## Os03g0313600 Adenylosuccinate lyase in Oryza sativa

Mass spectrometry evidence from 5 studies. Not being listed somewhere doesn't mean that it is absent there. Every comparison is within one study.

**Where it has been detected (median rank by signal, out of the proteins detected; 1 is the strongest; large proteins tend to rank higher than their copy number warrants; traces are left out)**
leaf [#1100 of 7800 (3 studies, 510 to 1500)]
seedling [#820 of 4200 (1 study)]
seed [#1900 of 6000 (1 study)]
cultured cells [#1200 of 1900 (1 study)]